Title: MAP2K4 – Mitogen-activated protein kinase kinase 4, Macaca fascicularis

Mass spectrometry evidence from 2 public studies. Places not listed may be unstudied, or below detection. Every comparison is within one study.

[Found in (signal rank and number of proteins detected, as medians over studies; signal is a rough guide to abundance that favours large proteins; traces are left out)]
* cerebral cortex: no. 1000 of 5300 (1 study)
* spinal cord: no. 1200 of 5200 (1 study)

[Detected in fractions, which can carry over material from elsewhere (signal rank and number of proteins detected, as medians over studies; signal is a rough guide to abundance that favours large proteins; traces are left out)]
* cerebral cortex, synaptosomes: no. 1200 of 7900 (1 study)